# Protein changes when phosphate is resupplied to phosphate-starved Arabidopsis thaliana suspension cells (1 to 238 of 715)

Arabidopsis thaliana suspension cells were first starved of phosphate and then given phosphate again; these were compared with cells that stayed starved. Starved plant cells induce phosphate transporters and phosphate-scavenging enzymes, and they replace membrane phospholipids with sulfolipids and galactolipids.

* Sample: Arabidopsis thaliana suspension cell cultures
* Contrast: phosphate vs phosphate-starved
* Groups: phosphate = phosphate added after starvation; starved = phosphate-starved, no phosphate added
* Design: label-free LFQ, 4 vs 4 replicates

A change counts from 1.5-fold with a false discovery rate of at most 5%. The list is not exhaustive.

Of 3409 proteins compared, 384 were higher and 331 lower in “phosphate” than in “starved”.

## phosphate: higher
* XYL1 – Alpha-xylosidase 1 [Q9S7Y7]: 9.1×, 4/4 agree
* At3g23620 – Ribosome production factor 2 homolog [Q9LUG5]: 8.7×, 4/4 agree
* NUG2 – Nuclear/nucleolar GTPase 2 [Q9C923]: 8.6×, 4/4 agree
* At1g50920 – Nucleolar GTP-binding protein 1 [Q9C6I8]: 7.5×, 4/4 agree
* At2g40430 – Ribosome biogenesis protein NOP53 [O22892]: 7.3×, 4/4 agree
* RH7 – DEAD-box ATP-dependent RNA helicase 7 [Q39189]: 7.1×, 4/4 agree
* NOC3 – Nucleolar complex-associated protein 3 [F4IDJ0]: 6.9×, 4/4 agree
* RH9 – DEAD-box ATP-dependent RNA helicase 9, mitochondrial [Q9LUW6]: 6.1×, 4/4 agree
* AT1G29320 – Transducin/WD40 repeat-like superfamily protein: 6.1×, 4/4 agree
* AT3G57000.1 – nucleolar essential protein-like protein: 6×, 4/4 agree
* At4g25730 – FtsJ-like methyltransferase family protein [AT4G25730]: 5.7×, 4/4 agree
* At2g31410 – coiled-coil protein [AT2G31410]: 5.6×, 4/4 agree
* NSN1 – Guanine nucleotide-binding protein-like NSN1 [Q9M8Z5]: 5.6×, 4/4 agree
* TBL36 – Protein trichome birefringence-like 36 [Q940H3]: 5.3×, 4/4 agree
* At5g04600 – RNA-binding (RRM/RBD/RNP motifs) family protein [AT5G04600]: 5.1×, 4/4 agree
* RPL7A – Large ribosomal subunit protein uL30z [Q9SAI5]: 5.1×, 4/4 agree
* At3g58660 – Ribosomal protein L1p/L10e family [AT3G58660]: 5.1×, 4/4 agree
* AT4G37090 – UDP-N-acetylmuramoyl-L-alanyl-D-glutamate-2%2C 6-diaminopimelate ligase: 5.1×, 4/4 agree
* RH32 – DEAD-box ATP-dependent RNA helicase 32 [Q9FFT9]: 5×, 4/4 agree
* At5g27330 – Prefoldin chaperone subunit family protein [AT5G27330]: 5×, 4/4 agree
* At3g57940 – RNA cytidine acetyltransferase 2 [Q9M2Q4]: 4.8×, 4/4 agree
* At3g27400 – Putative pectate lyase 11 [Q9LTZ0]: 4.8×, 4/4 agree
* ECT3 – YTH domain-containing protein ECT3 [F4K1Z0]: 4.8×, 4/4 agree
* At2g37990 – Ribosome biogenesis regulatory protein homolog [Q9SH88]: 4.7×, 4/4 agree
* At5g22100 – Probable RNA 3'-terminal phosphate cyclase-like protein [Q9C578]: 4.7×, 4/4 agree
* RPL24C – Probable ribosome biogenesis protein RLP24 [O22165]: 4.6×, 4/4 agree
* At3g10530 – Transducin/WD40 repeat-like superfamily protein [AT3G10530]: 4.6×, 4/4 agree
* BGAL10 – Beta-galactosidase 10 [Q9FN08]: 4.5×, 4/4 agree
* AT4G30330 – Small nuclear ribonucleoprotein family protein: 4.4×, 4/4 agree
* BRIX1-2/BRIX1-1 – Ribosome biogenesis protein BRX1 homolog 2 [Q9C928]: 4.4×, 4/4 agree
* APUM24 – Pumilio homolog 24 [Q9LRZ3]: 4.3×, 4/4 agree
* NIH – DExH-box ATP-dependent RNA helicase DExH2 [F4IDQ6]: 4.3×, 4/4 agree
* At2g21440 – RNA-binding (RRM/RBD/RNP motifs) family protein [AT2G21440]: 4.2×, 4/4 agree
* ASPG1 – Protein ASPARTIC PROTEASE IN GUARD CELL 1 [Q9LS40]: 4.2×, 4/4 agree
* At4g24780/At1g67750 – Probable pectate lyase 18 [Q9C5M8]: 4.1×, 4/4 agree
* At1g36730 – Probable eukaryotic translation initiation factor 5-1 [Q9C8F1]: 4×, 4/4 agree
* AT3G11450.1 – DnaJ and Myb-like DNA-binding domain-containing protein: 4×, 4/4 agree
* At4g15770 – RNA binding protein [AT4G15770]: 3.9×, 4/4 agree
* CK1 – Probable choline kinase 1 [Q9M9H6]: 3.8×, 4/4 agree
* At5g08420 – RNA-binding KH domain-containing protein [AT5G08420]: 3.7×, 4/4 agree
* AT1G15420.2 – WD repeat protein: 3.6×, 4/4 agree
* NLE1 – Notchless protein homolog [Q9FLX9]: 3.6×, 4/4 agree
* NOP2A – 25S rRNA (cytosine-C(5))-methyltransferase NOP2A [Q9FG73]: 3.5×, 4/4 agree
* FUC95A – Alpha-L-fucosidase 2 [Q8L7W8]: 3.5×, 4/4 agree
* At3g06530 – Uncharacterized protein At3g06530 [Q9C8Z4]: 3.5×, 4/4 agree
* AT1G25260.1 – Ribosomal protein L10 family protein: 3.5×, 4/4 agree
* HDT4 – Histone deacetylase HDT4 [Q9M4T3]: 3.5×, 4/4 agree
* RFS6 – Probable galactinol--sucrose galactosyltransferase 6 [Q8RX87]: 3.4×, 4/4 agree
* At2g28600 – P-loop containing nucleoside triphosphate hydrolases superfamily protein [AT2G28600]: 3.3×, 4/4 agree
* PRMT12 – Probable protein arginine N-methyltransferase 1.2 [O82210]: 3.3×, 4/4 agree
* At1g23280 – MAK16 protein-like protein [AT1G23280]: 3.3×, 4/4 agree
* BGAL3 – Beta-galactosidase 3 [Q9SCV9]: 3.3×, 4/4 agree
* PES – Pescadillo homolog [Q9LYK7]: 3.2×, 4/4 agree
* At5g15750 – Alpha-L RNA-binding motif/Ribosomal protein S4 family protein [AT5G15750]: 3.2×, 4/4 agree
* RH5 – DEAD-box ATP-dependent RNA helicase 5 [Q9C551]: 3.2×, 4/4 agree
* MAA3 – Probable helicase MAGATAMA 3 [B6SFA4]: 3.2×, 4/4 agree
* RH29 – Putative DEAD-box ATP-dependent RNA helicase 29 [O49289]: 3.2×, 4/4 agree
* NRPA1 – DNA-directed RNA polymerase I subunit 1 [Q9SVY0]: 3.2×, 4/4 agree
* AT5G38720.1 – ribosomal RNA-processing 7 protein: 3.1×, 4/4 agree
* MOS2 – Protein MOS2 [Q9C801]: 3.1×, 4/4 agree
* PWP2 – Periodic tryptophan protein 2 [Q8VYZ5]: 3.1×, 4/4 agree
* AT1G60850.4 – DNA-directed RNA polymerase family protein: 3.1×, 4/4 agree
* AT3G56990.2 – embryo sac development arrest 7: 3×, 4/4 agree
* PATL4 – Patellin-4 [Q94C59]: 3×, 4/4 agree
* At3g12860 – NOP56-like pre RNA processing ribonucleoprotein [AT3G12860]: 3×, 4/4 agree
* NOF1 – Protein NUCLEOLAR FACTOR 1 [Q8H1E7]: 3×, 4/4 agree
* At3g01160 – pre-rRNA-processing ESF1-like protein [AT3G01160]: 3×, 4/4 agree
* RBP47A – Polyadenylate-binding protein RBP47A [F4I3B3]: 3×, 4/4 agree
* AT3G49990.1 – Low temperature viability protein: 2.9×, 4/4 agree
* At5g20600 – ribosomal RNA processing-like protein [AT5G20600]: 2.9×, 4/4 agree
* AT5G23590 – DNAJ heat shock N-terminal domain-containing protein: 2.9×, 4/4 agree
* RDM16 – Protein RDM16 [Q9C7E7]: 2.9×, 4/4 agree
* MDN1 – Midasin [A0A1P8AUY4]: 2.9×, 4/4 agree
* At2g18900 – Transducin/WD40 repeat-like superfamily protein [AT2G18900]: 2.8×, 4/4 agree
* SWA2 – Protein SLOW WALKER 2 [F4IDC2]: 2.8×, 4/4 agree
* AT1G30880 – Uncharacterized protein: 2.8×, 4/4 agree
* SBT1.8 – Subtilisin-like protease SBT1.8 [Q9ZUF6]: 2.8×, 4/4 agree
* At1g10490 – RNA cytidine acetyltransferase 1 [Q9XIK4]: 2.8×, 4/4 agree
* RRP5 – rRNA biogenesis protein RRP5 [F4J8K6]: 2.8×, 4/4 agree
* AT4G30990 – ARM repeat superfamily protein: 2.8×, 4/4 agree
* MPP10 – M phase phosphoprotein 10 [Q9FJY5]: 2.8×, 4/4 agree
* AT5G06110 – DnaJ and myb-like DNA-binding domain-containing protein: 2.8×, 4/4 agree
* REIL2 – Cytoplasmic 60S subunit biogenesis factor REI1 homolog 2 [Q9ZQ18]: 2.7×, 4/4 agree
* ACC2 – Acetyl-CoA carboxylase 2 [F4I1L3]: 2.7×, 4/4 agree
* ACX2 – Acyl-coenzyme A oxidase 2, peroxisomal [O65201]: 2.7×, 4/4 agree
* ALY3 – THO complex subunit 4C [Q94EH8]: 2.7×, 4/4 agree
* RH16 – DEAD-box ATP-dependent RNA helicase 16 [Q9SW44]: 2.7×, 4/4 agree
* OMT1 – Flavone 3'-O-methyltransferase 1 [Q9FK25]: 2.7×, 4/4 agree
* ABCF1 – ABC transporter F family member 1 [Q9FJH6]: 2.6×, 4/4 agree
* At3g05130 – paramyosin-like protein [AT3G05130]: 2.6×, 4/4 agree
* At1g42440 – pre-rRNA-processing TSR1-like protein [AT1G42440]: 2.6×, 4/4 agree
* RBP47B – Polyadenylate-binding protein RBP47B [Q0WW84]: 2.6×, 4/4 agree
* DEGP9 – Protease Do-like 9 [Q9FL12]: 2.6×, 4/4 agree
* NCER2 – Neutral ceramidase 2 [Q304B9]: 2.6×, 4/4 agree
* AT4G04940 – transducin family protein / WD-40 repeat family protein: 2.6×, 4/4 agree
* BCB – Blue copper protein [Q07488]: 2.5×, 4/4 agree
* AT1G63810 – nucleolar protein: 2.5×, 4/4 agree
* TOZ – Protein TORMOZ EMBRYO DEFECTIVE [Q9LFE2]: 2.5×, 4/4 agree
* TIM23-2 – Mitochondrial import inner membrane translocase subunit TIM23-2 [Q38820]: 2.5×, 4/4 agree
* XTH18/XTH17/XTH19 – Probable xyloglucan endotransglucosylase/hydrolase protein 18 [Q9M0D2]: 2.5×, 4/4 agree
* AT4G18905 – Transducin/WD40 repeat-like superfamily protein: 2.5×, 4/4 agree
* SF1 – Splicing factor-like protein 1 [Q9LU44]: 2.5×, 4/4 agree
* LA1 – La protein 1 [Q93ZV7]: 2.5×, 4/4 agree
* AT5G17270.1 – Protein prenylyltransferase superfamily protein: 2.4×, 4/4 agree
* SMC4 – Structural maintenance of chromosomes protein 4 [Q9FJL0]: 2.4×, 4/4 agree
* YAO – U3 snoRNP-associated protein-like YAO [Q9M0V4]: 2.4×, 4/4 agree
* PA200 – Proteasome activator subunit 4 [F4JC97]: 2.4×, 4/4 agree
* At4g10480 – Nascent polypeptide-associated complex subunit alpha-like protein 4 [Q9SZY1]: 2.4×, 4/4 agree

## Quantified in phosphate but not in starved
* At5g06360 – Ribosomal protein S8e family protein [AT5G06360]: 4/4 replicates
* RH57 – DEAD-box ATP-dependent RNA helicase 57 [Q84TG1]: 4/4 replicates
* At1g30820 – CTP synthase family protein [AT1G30820]: 4/4 replicates
* RCF3 – RNA-binding KH domain-containing protein RCF3 [Q8W4B1]: 4/4 replicates
* At2g01610 – Plant invertase/pectin methylesterase inhibitor superfamily protein [AT2G01610]: 4/4 replicates
* At4g28200 – U3 small nucleolar RNA-associated-like protein [AT4G28200]: 4/4 replicates
* At1g64390 – Endoglucanase 6 [Q42059]: 4/4 replicates
* AT4G01290 – chorismate synthase: 4/4 replicates
* LFR – Armadillo repeat-containing protein LFR [Q9LS90]: 4/4 replicates
* At2g04230 – F-box/FBD/LRR-repeat protein At2g04230 [Q6NKX3]: 4/4 replicates
* CDC48C – Cell division control protein 48 homolog C [Q9SS94]: 4/4 replicates
* KCS20/KCS2 – 3-ketoacyl-CoA synthase 20 [Q9FG87]: 4/4 replicates
* RH25 – DEAD-box ATP-dependent RNA helicase 25 [Q94C75]: 4/4 replicates

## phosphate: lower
* At3g05500 – REF/SRPP-like protein At3g05500 [Q9MA63]: 11×, 4/4 agree
* At1g78830 – EP1-like glycoprotein 2 [Q9ZVA2]: 10×, 4/4 agree
* PHT1-4 – Inorganic phosphate transporter 1-4 [Q96303]: 10×, 4/4 agree
* PCAP2 – Plasma membrane-associated cation-binding protein 2 [Q9LU05]: 9.1×, 3/3 agree
* At4g34920 – PLC-like phosphodiesterases superfamily protein [AT4G34920]: 7.1×, 3/3 agree
* CHI-B – Basic endochitinase B [P19171]: 5.2×, 4/4 agree
* PLC2 – Phosphoinositide phospholipase C 2 [Q39033]: 4.9×, 4/4 agree
* PRXIIC/PRXIID – Peroxiredoxin-2C [Q9SRZ4]: 4.6×, 3/3 agree
* PAP14 – Probable inactive purple acid phosphatase 14 [Q84LR6]: 4.4×, 4/4 agree
* At3g51980 – ARM repeat superfamily protein [AT3G51980]: 4.2×, 4/4 agree
* UGT72B1 – UDP-glycosyltransferase 72B1 [Q9M156]: 3.9×, 4/4 agree
* BAM5 – Beta-amylase 5 [P25853]: 3.7×, 4/4 agree
* At2g42690 – Phospholipase A1-IIdelta [Q9SJI7]: 3.4×, 4/4 agree
* SQD2 – Sulfoquinovosyl transferase SQD2 [Q8S4F6]: 3.4×, 3/3 agree
* AOX1C – Ubiquinol oxidase 1c, mitochondrial [O22048]: 3.4×, 4/4 agree
* At1g58280 – Phosphoglycerate mutase-like protein 2 [F4IBB2]: 3.3×, 4/4 agree
* PFP-BETA2 – Pyrophosphate--fructose 6-phosphate 1-phosphotransferase subunit beta 2 [F4JGR5]: 3.2×, 4/4 agree
* PGDH2 – D-3-phosphoglycerate dehydrogenase 2, chloroplastic [O04130]: 3.2×, 4/4 agree
* SPS4 – Sucrose-phosphate synthase 4 [F4JLK2]: 3.1×, 4/4 agree
* At1g15230 – Uncharacterized protein [AT1G15230]: 3.1×, 4/4 agree
* At1g60690 – Probable aldo-keto reductase 3 [O22707]: 3×, 4/4 agree
* UGT91C1 – UDP-glycosyltransferase 91C1 [Q9LTA3]: 2.9×, 4/4 agree
* MET1 – Protein MET1, chloroplastic [Q94BS2]: 2.9×, 4/4 agree
* SQD1 – UDP-sulfoquinovose synthase, chloroplastic [O48917]: 2.9×, 4/4 agree
* MP3 – Probable steroid-binding protein 3 [Q9SK39]: 2.8×, 4/4 agree
* At1g60730 – Probable aldo-keto reductase 5 [Q9ASZ9]: 2.8×, 4/4 agree
* ANN1 – Annexin D1 [Q9SYT0]: 2.8×, 4/4 agree
* PAP25 – Purple acid phosphatase 25 [O23244]: 2.8×, 4/4 agree
* At5g20400 – 2-oxoglutarate (2OG) and Fe(II)-dependent oxygenase superfamily protein [AT5G20400]: 2.7×, 4/4 agree
* PAP12 – Fe(3+)-Zn(2+) purple acid phosphatase 12 [Q38924]: 2.7×, 4/4 agree
* KAT1 – 3-ketoacyl-CoA thiolase 1, peroxisomal [Q8LF48]: 2.7×, 3/3 agree
* DHAR1 – Glutathione S-transferase DHAR1, mitochondrial [Q9FWR4]: 2.7×, 4/4 agree
* At1g33780 – electron transporter%2C putative (DUF179) [AT1G33780]: 2.7×, 4/4 agree
* FLA13 – Fasciclin-like arabinogalactan protein 13 [Q9FFH6]: 2.6×, 4/4 agree
* AT4G04320 – malonyl-CoA decarboxylase family protein: 2.6×, 4/4 agree
* PAP24 – Probable inactive purple acid phosphatase 24 [Q8H1R2]: 2.5×, 4/4 agree
* At3g16850 – Pectin lyase-like superfamily protein [AT3G16850]: 2.5×, 4/4 agree
* FSD1 – Superoxide dismutase [Fe] 1, chloroplastic [P21276]: 2.5×, 4/4 agree
* S-ACP-DES3 – Stearoyl-[acyl-carrier-protein] 9-desaturase 3, chloroplastic [Q9LF05]: 2.5×, 4/4 agree
* At2g41380 – S-adenosyl-L-methionine-dependent methyltransferases superfamily protein [AT2G41380]: 2.5×, 3/3 agree
* EXL4 – Protein EXORDIUM-like 4 [Q9FY71]: 2.5×, 4/4 agree
* AT3G07720.1 – Galactose oxidase/kelch repeat superfamily protein: 2.5×, 4/4 agree
* At2g39080 – NAD(P)-binding Rossmann-fold superfamily protein [AT2G39080]: 2.5×, 4/4 agree
* SGPP – Haloacid dehalogenase-like hydrolase domain-containing protein Sgpp [Q9ZVJ5]: 2.5×, 4/4 agree
* AIG2LA – AIG2-like protein A [Q9FIX2]: 2.4×, 4/4 agree
* At3g22850 – aluminum induced protein with YGL and LRDR motifs [AT3G22850]: 2.4×, 4/4 agree
* At5g52882 – P-loop containing nucleoside triphosphate hydrolases superfamily protein [AT5G52882]: 2.4×, 4/4 agree
* At5g19440 – NAD(P)-binding Rossmann-fold superfamily protein [AT5G19440]: 2.4×, 4/4 agree
* STR16 – Thiosulfate sulfurtransferase 16, chloroplastic [Q39129]: 2.4×, 4/4 agree
* AIG2LB – AIG2-like protein B [Q9FIX1]: 2.4×, 4/4 agree
* GPT1/GPT2 – Glucose-6-phosphate/phosphate translocator 1, chloroplastic [Q9M5A9]: 2.4×, 4/4 agree
* CHLH – Magnesium-chelatase subunit ChlH, chloroplastic [Q9FNB0]: 2.4×, 4/4 agree
* CATHB2 – Cathepsin B-like protease 2 [Q93VC9]: 2.4×, 4/4 agree
* At1g05150 – Uncharacterized TPR repeat-containing protein At1g05150 [O23052]: 2.3×, 3/3 agree
* THI1 – Thiamine thiazole synthase, chloroplastic [Q38814]: 2.3×, 4/4 agree
* GSA1 – Glutamate-1-semialdehyde 2,1-aminomutase 1, chloroplastic [P42799]: 2.3×, 4/4 agree
* STR4 – Rhodanese-like domain-containing protein 4, chloroplastic [Q9M158]: 2.3×, 4/4 agree
* PHF1 – SEC12-like protein 1 [Q8GYE0]: 2.3×, 4/4 agree
* AT5G11720.1 – Glycosyl hydrolases family 31 protein: 2.3×, 2/2 agree
* SUS4 – Sucrose synthase 4 [Q9LXL5]: 2.3×, 4/4 agree
* AOX1A/AOX1B – Ubiquinol oxidase 1a, mitochondrial [Q39219]: 2.3×, 4/4 agree
* AHB1 – Anaerobic nitrite reductase AHB1 [O24520]: 2.3×, 4/4 agree
* SPS1 – Sucrose-phosphate synthase 1 [Q94BT0]: 2.3×, 4/4 agree
* PPC3 – Phosphoenolpyruvate carboxylase 3 [Q84VW9]: 2.3×, 4/4 agree
* GSTF9 – Glutathione S-transferase F9 [O80852]: 2.3×, 4/4 agree
* CAR8 – Protein C2-DOMAIN ABA-RELATED 8 [O49303]: 2.3×, 4/4 agree
* VTC4 – Inositol-phosphate phosphatase [Q9M8S8]: 2.3×, 4/4 agree
* AT5G01650 – Tautomerase/MIF superfamily protein: 2.2×, 3/3 agree
* PORB – Protochlorophyllide reductase B, chloroplastic [P21218]: 2.2×, 4/4 agree
* CYP18-3 – Peptidyl-prolyl cis-trans isomerase CYP18-3 [P34790]: 2.2×, 4/4 agree
* DJ1B – Protein DJ-1 homolog B [Q9MAH3]: 2.2×, 4/4 agree
* DIT2-1 – Dicarboxylate transporter 2.1, chloroplastic [Q9FMF7]: 2.2×, 4/4 agree
* CAD1 – Probable cinnamyl alcohol dehydrogenase 1 [Q9CAI3]: 2.2×, 4/4 agree
* GSTT1 – Glutathione S-transferase T1 [Q9ZRT5]: 2.2×, 4/4 agree
* At3g18410 – NADH dehydrogenase [ubiquinone] 1 beta subcomplex subunit 10-B [Q94C12]: 2.2×, 3/3 agree
* PPA4 – Soluble inorganic pyrophosphatase 4 [Q9LFF9]: 2.2×, 4/4 agree
* PAO – Pheophorbide a oxygenase, chloroplastic [Q9FYC2]: 2.2×, 4/4 agree
* AT5G61820 – stress up-regulated Nod 19 protein: 2.2×, 4/4 agree
* ARD3/ARD2 – Acireductone dioxygenase 3 [Q8W108]: 2.2×, 4/4 agree
* GPX6 – Probable phospholipid hydroperoxide glutathione peroxidase 6, mitochondrial [O48646]: 2.2×, 4/4 agree
* AT5G22460.3 – alpha/beta-Hydrolases superfamily protein: 2.2×, 4/4 agree
* GLO5 – Glycolate oxidase 3 [O49506]: 2.2×, 4/4 agree
* At2g18193 – AAA-ATPase At2g18193 [Q8GW96]: 2.2×, 4/4 agree
* GASA1 – Gibberellin-regulated protein 1 [P46689]: 2.2×, 4/4 agree
* ANN3 – Annexin D3 [Q9SE45]: 2.1×, 4/4 agree
* ACR12 – ACT domain-containing protein ACR12 [Q9LZ23]: 2.1×, 4/4 agree
* HIR3 – Hypersensitive-induced response protein 3 [Q9SRH6]: 2.1×, 3/3 agree
* GSTU24 – Glutathione S-transferase U24 [Q9SHH6]: 2.1×, 4/4 agree
* FHY – Bifunctional riboflavin kinase/FMN phosphatase [Q84MD8]: 2.1×, 4/4 agree
* RD19A – Cysteine protease RD19A [P43296]: 2.1×, 4/4 agree
* ABCI1 – ABC transporter I family member 1 [Q9C8T1]: 2.1×, 4/4 agree
* GGH2 – Gamma-glutamyl hydrolase 2 [O65355]: 2.1×, 4/4 agree
* GSTF10 – Glutathione S-transferase F10 [P42761]: 2×, 4/4 agree
* At5g19860 – transmembrane protein%2C putative (Protein of unknown function%2C DUF538) [AT5G19860]: 2×, 4/4 agree
* AT5G03880.1 – Thioredoxin family protein: 2×, 4/4 agree
* At5g16150 – Plastidic glucose transporter 4 [Q56ZZ7]: 2×, 4/4 agree
* PDF2.3 – Defensin-like protein 1 [Q9ZUL7]: 2×, 4/4 agree
* PNC2 – Peroxisomal adenine nucleotide carrier 2 [Q8VZS0]: 2×, 3/3 agree
* PDIL2-3 – Protein disulfide-isomerase 2-3 [O48773]: 2×, 4/4 agree
* FDH1 – Formate dehydrogenase, chloroplastic/mitochondrial [Q9S7E4]: 2×, 4/4 agree
* ACH2 – Acyl-CoA hydrolase 2 [F4HU51]: 2×, 4/4 agree
* PDIL2-2 – Protein disulfide-isomerase like 2-2 [Q9MAU6]: 2×, 4/4 agree
* SHM1 – Serine hydroxymethyltransferase 1, mitochondrial [Q9SZJ5]: 2×, 4/4 agree
* NDPK3 – Nucleoside diphosphate kinase III, chloroplastic/mitochondrial [O49203]: 2×, 4/4 agree
* At1g32060 – Phosphoribulokinase, chloroplastic [P25697]: 2×, 4/4 agree
* AT1G20225.1 – Thioredoxin superfamily protein: 2×, 4/4 agree
* AT5G51150.1 – Mitochondrial import inner membrane translocase subunit Tim17/Tim22/Tim23 family protein: 2×, 3/3 agree

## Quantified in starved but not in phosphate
* PHT1-6 – Probable inorganic phosphate transporter 1-6 [Q9ZWT3]: 4/4 replicates
* TDX – TPR repeat-containing thioredoxin TDX [Q8VWG7]: 4/4 replicates
* PHT1-2/PHT1-1 – Probable inorganic phosphate transporter 1-2 [Q96243]: 4/4 replicates
* At1g56580 – plant/protein (Protein of unknown function%2C DUF538) [AT1G56580]: 4/4 replicates
* AT3G47560 – alpha/beta-Hydrolases superfamily protein: 4/4 replicates
* AT1G72880 – Survival protein SurE-like phosphatase/nucleotidase: 4/4 replicates
* At5g14820/At3g62540/At3g62470 – Pentatricopeptide repeat-containing protein At5g14820, mitochondrial [Q9LEQ7]: 4/4 replicates
* GB1 – Guanine nucleotide-binding protein subunit beta [P49177]: 4/4 replicates
* ABCG7 – ABC transporter G family member 7 [Q9ZU35]: 4/4 replicates
* At5g01210 – HXXXD-type acyl-transferase family protein [AT5G01210]: 4/4 replicates

Phosphate resupply lowers phosphate transporters (PHT1-4; PHT1-6 and PHT1-2 not detected after resupply), purple acid phosphatases (PAP14, PAP25) and the sulfolipid synthesis enzymes SQD1 and SQD2. These are hallmarks of reversing the starvation response. The rising proteins are mostly nucleolar ribosome-biogenesis factors and DEAD-box RNA helicases, consistent with renewed growth.